**PABIR1 – PPP2R1A-PPP2R2A-interacting phosphatase regulator 1 in Homo sapiens**

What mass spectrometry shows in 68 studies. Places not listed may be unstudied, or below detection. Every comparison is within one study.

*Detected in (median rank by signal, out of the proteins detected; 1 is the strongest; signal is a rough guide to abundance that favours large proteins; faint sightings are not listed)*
• iPSC-derived retinal pigment epithelium | no. 2600 of 7600 (1 study)
• K029A cells | no. 2600 of 6300 (1 study)
• pancreas | no. 3600 of 6400 (1 study)
• prostate cancer cells | no. 4800 of 9600 (1 study)
• AML cells | no. 4000 of 6600 (1 study)
• GSC456 glioblastoma stem cells | no. 4200 of 7000 (1 study)
• LNCaP cells | no. 4400 of 7800 (2 studies, 4300 to 4600)
• aortic smooth muscle cells | no. 3700 of 5300 (1 study)
• K562 cells | no. 4200 of 6700 (2 studies, 2600 to 5800)
• bone marrow plasma cells | no. 4000 of 5900 (1 study)
• A375 cells | no. 4500 of 7400 (2 studies, 4000 to 4900)
• JJN-3 cells | no. 4900 of 8400 (1 study)
• cerebral organoids | no. 4200 of 6100 (1 study)
• Ramos cells | no. 4500 of 6800 (1 study)
• NCI-H929 cells | no. 5100 of 8500 (1 study)
• colon organoids | no. 4900 of 7500 (1 study)
• THP-1 cells | no. 4800 of 7100 (1 study)
• colorectal tumor | no. 5900 of 10000 (1 study)
• HEK293 cells | no. 5300 of 7700 (3 studies, 1400 to 5400)
• OPM-2 cells | no. 5400 of 8100 (1 study)
• LP-1 cells | no. 5600 of 8100 (1 study)
• PC-3 cells | no. 6200 of 9000 (1 study)
• HCT116 cells | no. 7100 of 11000 (1 study)

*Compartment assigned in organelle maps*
• cytosol | U2OS cells, HEK293 cells, SGBS adipocytes, SGBS preadipocytes

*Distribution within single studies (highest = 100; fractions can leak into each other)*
• haematopoietic and lymphoid cancer cell lines 100, large intestine cancer cell lines 63, bone cancer cell lines 55, prostate cancer cell lines 48, down to thyroid cancer cells 23

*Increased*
• adrenal gland tissue from children | adrenocortical tumour vs normal adrenal tissue | 2.4x (n=32)
• human HEK293T cells | chronic heat stress 39 °C for 1 day vs 37 °C, wild type | 2.7x (n=3)
• human HEK293T cells | chronic heat stress 39 °C for 4 days vs 37 °C, wild type | 1.9x (n=3)
• human HEK293T cells | chronic heat stress 39 °C for 1 day vs 37 °C, Hsp90α knockout | 2x (n=3)
• human HEK293T cells | chronic heat stress 39 °C for 4 days vs 37 °C, Hsp90α knockout | 1.9x (n=3)
• human hiPSC-derived Ngn2-induced neurons vs human hiPSCs | Ngn2-induced neurons (18 days) vs hiPSCs | 6.2x (n=2)
• H9 human embryonic stem cells differentiating into induced neurons by NGN2 induction | day 2 vs day 0 of neuronal differentiation | 1.5x (n=2)
• H9 human embryonic stem cells differentiating into induced neurons by NGN2 induction | day 4 vs day 0 of neuronal differentiation | 1.4x (n=2)
• human iPSC-derived cells carrying doxycycline-inducible NGN2, cultured feeder-free | day 7 of neuronal induction vs undifferentiated iPSCs | 1.5x (n=3)
• human Ff-I01 iPSCs differentiated into hepatocyte-like cells in 2D culture | day 4 of differentiation vs day 0 iPSCs | 1.5x (n=2)
• human JMSU1 bladder cancer cells | erdafitinib-resistant vs parental | 1.9x (n=3)
• WHO grade I meningioma tumour tissue from patients | formalin-fixed paraffin-embedded vs fresh frozen preservation | 2.7x (n=8)
• human ReNcell neural stem cells differentiated into neurons | day 3 vs day 0 of neuronal induction, 2D culture | 2x (n=2)
• human ReNcell neural stem cells differentiated into neurons | day 8 vs day 0 of neuronal induction, 2D culture | 2.1x (n=2)
• human ReNcell neural stem cells differentiated into neurons | day 18 vs day 0 of neuronal induction, 3D culture | 2x (n=2)
• human THP-1 monocytic cells | 40 nM bis-HTE-dd-cGAMP for 18 h vs untreated | 1.6x (n=4)

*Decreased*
• human A375 melanoma cells | CR-1-31-B (10 nM, 36 h) vs DMSO | 1.7x (n=4)
• embryoid bodies differentiated from human hi12 iPSCs vs human hi12 induced pluripotent stem cells | embryoid bodies vs iPSCs | 1.4x (n=3)
• human HEK293T cells | MG132 vs DMSO in complete medium | 2.1x (n=4)
• human HEK293T cells | MLN4924 vs DMSO in complete medium | 1.9x (n=4)
• human HEK293T cells | MG132 vs DMSO in cysteine-free medium | 2.1x (n=4)
• human HEK293T cells | MLN4924 vs DMSO in cysteine-free medium | 1.6x (n=4)
• human HMC3 microglial cells | Torin2 (24 h) vs DMSO | 4.9x (n=3)
• human Ff-I01 iPSCs differentiated into hepatocyte-like cells in 2D culture | day 11 of differentiation vs day 0 iPSCs | 1.4x (n=3)
• human Ff-I01 iPSCs differentiated into hepatocyte-like cells in 2D culture | day 13 of differentiation vs day 0 iPSCs | 1.5x (n=3)
• human Ff-I01 iPSCs differentiated into hepatocyte-like cells in 2D culture | day 17 of differentiation vs day 0 iPSCs | 2.5x (n=2)
• in vitro differentiated human SGBS adipocytes | 10 µM TBBPA vs DMSO (8 days) | 1.9x (n=4)
• in vitro differentiated human SGBS adipocytes | 10 µM TCBPA vs DMSO (8 days) | 1.7x (n=4)

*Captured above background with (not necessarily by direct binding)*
• streptavidin BioID pull-downs from human HEK293 T-REx Flp-In cells | METTL3-BirA* (C-terminal) pull-down vs NLS-BirA* | 2.2x (n=4)
• streptavidin BioID pull-downs from human HEK293 T-REx Flp-In cells | BirA*-METTL3 (N-terminal) pull-down vs BirA* alone | 2.4x (n=4)
• streptavidin BioID pull-downs from human HEK293 T-REx Flp-In cells | BirA*-METTL3 (N-terminal) pull-down vs NLS-BirA* | 3.1x (n=4)
• FLAG-GFP tandem affinity purifications from human MCF10A cells | FLAG-GFP PPP2R1A pull-down vs FLAG-GFP alone | quantified only in MCF10A PPP2R1A (n=3)
• FLAG-GFP tandem affinity purifications from human MDA-MB-231 cells | FLAG-GFP PPP2R1A pull-down vs FLAG-GFP alone | quantified only in MDA PPP2R1A (n=3)

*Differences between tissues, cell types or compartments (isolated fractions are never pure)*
• Homo sapiens CD4+ T cells | membrane/organelle fraction vs cytosol, resting cells | 2.4x lower (n=3)

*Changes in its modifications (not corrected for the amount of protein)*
• S143 phosphorylation (Q96E09): human A549 cells | HBSS starvation (1 h) vs fed DMEM | 2.3x higher (n=6)
• S143 phosphorylation (Q96E09): washed blood platelets from healthy adult volunteers | CRP-XL (10 µg/ml, 5 min) vs resting | 1.3x lower (n=5)
• S143 phosphorylation (Q96E09): differentiated human SGBS adipocytes at day 12 | 2 µM rosiglitazone vs solvent control | 14x higher (n=4)
• S143 phosphorylation (Q96E09): human pluripotent stem cells differentiating into cerebral organoids | 4 days vs 0 min of differentiation | 1.4x higher (n=4)
• S143 phosphorylation (Q96E09): human pluripotent stem cells differentiating into cerebral organoids | 8 days vs 0 min of differentiation | 1.5x higher (n=4)
• S143 and/or S147 phosphorylation (Q96E09): human foreskin fibroblast HFF-1 cells | monkeypox virus infection (12 h) vs mock | 2.3x lower (n=5)
• S143 and/or S147 phosphorylation (Q96E09): human U251 glioblastoma cells | 10 µM ALGERNON (72 h) vs untreated | 1.8x lower (n=4)
• S143 and/or S147 phosphorylation (Q96E09): human U2OS cells | longdaysin (10 µM, 48 h) vs DMSO | 1.7x lower (n=3)
• S147 phosphorylation (Q96E09): human RPE1 epithelial cells | DYRK1B-SFB overexpression (doxycycline, 36 h) vs DYRK1B control line | 1.3x higher (n=2)
• S147 phosphorylation (Q96E09): differentiated human SGBS adipocytes at day 12 | 2 µM rosiglitazone vs solvent control | 15x higher (n=4)
• S167 phosphorylation (Q96E09): human SU-DHL-4 cells | additional 10% serum (10 min) vs untreated | 11x higher (n=4)
• S173 phosphorylation (Q96E09): human DLD-1 cells | 10% serum (10 min) vs untreated | 4.2x lower (n=4)
• S173 phosphorylation (Q96E09): human ML-1 cells | 10% serum (10 min) vs untreated | 4.2x lower (n=4)
• S189 phosphorylation (Q96E09): human A549 cells | HBSS starvation (1 h) vs fed DMEM | 2.3x higher (n=6)
• S189 phosphorylation (Q96E09): human cardiac myocytes (HCM) in culture | 10% serum (10 min) vs untreated | 1.7x lower (n=4)
• S189 phosphorylation (Q96E09): human H1975 lung adenocarcinoma cells | osimertinib-resistant AZR4 vs sensitive parental, both treated with 50 nM osimertinib for 1 h | 1.6x higher (n=3)
• S189 phosphorylation (Q96E09): human Jurkat T cells | activation for 6 h vs unstimulated | 1.8x lower (n=3)
• S189 phosphorylation (Q96E09): human MIA PaCa-2 pancreatic cancer cells | MRTX1257 (24 h) vs DMSO | 1.3x higher (n=4)
• S189 phosphorylation (Q96E09): human OVCAR5 ovarian cancer cells | cisplatin for 24 h vs untreated, V5-CT45 cells | 1.8x higher (n=4)
• S189 phosphorylation (Q96E09): differentiated human SGBS adipocytes at day 12 vs human SGBS preadipocytes | differentiated adipocytes (solvent) vs preadipocytes | 1.8x lower (n=4)
• S189 phosphorylation (Q96E09): human skin-derived mast cells cultured from skin | SCF (30 min) vs untreated | 1.7x lower (n=3)
• S189 phosphorylation (Q96E09): human skin-derived mast cells cultured from foreskin tissue | SCF (30 min) vs untreated | 1.7x lower (n=3)
• S189 phosphorylation (Q96E09): human SW837 colorectal cancer cells | MRTX1257 (72 h) vs DMSO | 1.3x higher (n=4)
• S189 phosphorylation (Q96E09): CMAS knockout THP-1 macrophages stimulated with LPS | lipid-tethered Siglec-9 glycopolypeptide vs vehicle, both with LPS for 5 min | 1.6x lower (n=3)
• S189 phosphorylation (Q96E09): human U251 glioblastoma cells | 10 µM L41 (72 h) vs untreated | 3x lower (n=4)
• S189 phosphorylation (Q96E09): human U251 glioblastoma cells | 10 µM ALGERNON (72 h) vs untreated | 3.6x lower (n=4)
• S270 phosphorylation (Q96E09): mononuclear cells from acute myeloid leukemia patient blood, snap-frozen | overnight delay vs direct processing, both snap-frozen | 3.2x higher (n=2)
• S270 phosphorylation (Q96E09): differentiated human SGBS adipocytes at day 12 | 2 µM rosiglitazone vs solvent control | 2.7x higher (n=4)
• S276 phosphorylation (Q96E09): human MIA PaCa-2 pancreatic cancer cells | MRTX1257 (24 h) vs DMSO | 1.4x higher (n=4)
• S276 phosphorylation (Q96E09): human OVCAR5 ovarian cancer cells | cisplatin for 24 h vs untreated, V5-CT45 cells | quantified only in CT45 cisplatin 24h (n=4)
• S35 phosphorylation (Q96E09): human BT-474 cells | 10% serum (10 min) vs untreated | 13x lower (n=4)
• S37 phosphorylation (Q96E09): human 59M ovarian cancer cells | CT45 siRNA vs control siRNA, untreated | 1.8x lower (n=4)
• S37 phosphorylation (Q96E09): human BE(2)-C MYCN-amplified neuroblastoma cells | DPI vs untreated | 5x lower (n=3)
• S37 phosphorylation (Q96E09): human BL-2 Burkitt lymphoma cells | 30 min anti-IgM stimulation vs unstimulated, both with DMSO solvent | 1.3x lower (n=2)
• S37 phosphorylation (Q96E09): human RPE1 epithelial cells | DYRK1B-SFB overexpression (doxycycline, 36 h) vs DYRK1B control line | 3.6x higher (n=2)
• S37 phosphorylation (Q96E09): differentiated human SGBS adipocytes at day 12 | 2 µM rosiglitazone vs solvent control | 13x higher (n=4)
• S37 phosphorylation (Q96E09): human pluripotent stem cells differentiating into cerebral organoids | 4 days vs 0 min of differentiation | 1.3x higher (n=4)
• S37 phosphorylation (Q96E09): human pluripotent stem cells differentiating into cerebral organoids | 8 days vs 0 min of differentiation | 1.4x higher (n=4)
• S62 phosphorylation (Q96E09): human A549 cells | HBSS starvation (1 h) vs fed DMEM | 2.4x higher (n=6)
• S62 phosphorylation (Q96E09): human BL-2 Burkitt lymphoma cells | 30 min anti-IgM stimulation vs unstimulated, both with DMSO solvent | 1.4x higher (n=2)
• S62 phosphorylation (Q96E09): human BT-474 cells | 10% serum (10 min) vs untreated | 1.6x higher (n=4)
• S62 phosphorylation (Q96E09): human cardiac myocytes (HCM) in culture | 10% serum (10 min) vs untreated | 1.8x higher (n=4)
• S62 phosphorylation (Q96E09): human DLD-1 cells | 10% serum (10 min) vs untreated | 2.5x higher (n=4)
• S62 phosphorylation (Q96E09): human HaCaT cells | 10% serum (10 min) vs untreated | 2.3x higher (n=4)
• S62 phosphorylation (Q96E09): human HCT116 cells | Salmonella infection (30 min) vs uninfected | 1.9x higher (n=3)
• S62 phosphorylation (Q96E09): human HCT116 cells | Salmonella infection (2 h) vs uninfected | 1.8x higher (n=3)
• S62 phosphorylation (Q96E09): human hepatocellular carcinoma cells, phosphopeptide-enriched | glucagon vs vehicle | 3.6x higher (n=4)
• S62 phosphorylation (Q96E09): human MIA PaCa-2 cells | 10% serum (10 min) vs untreated | 1.6x higher (n=4)
• S62 phosphorylation (Q96E09): human RPE1 epithelial cells | DYRK1B-SFB overexpression (doxycycline, 36 h) vs DYRK1B control line | 1.9x higher (n=2)
• S62 phosphorylation (Q96E09): differentiated human SGBS adipocytes at day 12 | 2 µM rosiglitazone vs solvent control | 2.4x higher (n=4)
• S62 phosphorylation (Q96E09): human pluripotent stem cells differentiating into cerebral organoids | 4 days vs 0 min of differentiation | 1.3x higher (n=4)
• S62 phosphorylation (Q96E09): human pluripotent stem cells differentiating into cerebral organoids | 8 days vs 0 min of differentiation | 1.4x higher (n=4)
• S62 phosphorylation (Q96E09): human SW-480 colorectal adenocarcinoma cells | LB-100 (4 µM, 12 h) vs untreated | 3.1x higher (n=4)
• S76 phosphorylation (Q96E09): human A549 cells | HBSS starvation (1 h) vs fed DMEM | 1.9x higher (n=6)
• S76 phosphorylation (Q96E09): human Jurkat T cells | activation for 6 h vs unstimulated | 1.6x lower (n=3)
• S76 phosphorylation (Q96E09): human SW-480 colorectal adenocarcinoma cells | LB-100 (4 µM, 12 h) vs untreated | 1.6x higher (n=4)
• T149 phosphorylation (Q96E09): differentiated human SGBS adipocytes at day 12 | 2 µM rosiglitazone vs solvent control | 13x higher (n=4)
• T47 phosphorylation (Q96E09): human HaCaT cells | 10% serum (10 min) vs untreated | 31x higher (n=4)
• T63 phosphorylation (Q96E09): human RPE-1 retinal pigment epithelial cells | DYRK1A(WT)-SFB overexpression vs parental | 1.6x lower (n=4)
• T63 phosphorylation (Q96E09): human RPE-1 retinal pigment epithelial cells | kinase-dead DYRK1A(K188R)-SFB vs wild-type DYRK1A-SFB overexpression | 1.5x higher (n=4)